Title: USP19 – ubiquitinyl hydrolase 1, Sus scrofa [A0A287A892]

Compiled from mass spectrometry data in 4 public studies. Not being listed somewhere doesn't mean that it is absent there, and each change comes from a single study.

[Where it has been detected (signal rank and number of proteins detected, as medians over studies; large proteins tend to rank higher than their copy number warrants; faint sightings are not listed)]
• pituitary gland | rank 3600 of 6400 (1 study)
• right ventricle | rank 3300 of 5000 (1 study)
• left atrium | rank 3400 of 5200 (1 study)
• pancreas | rank 3900 of 6900 (1 study)
• pancreatic ductal organoids | rank 4700 of 8300 (1 study)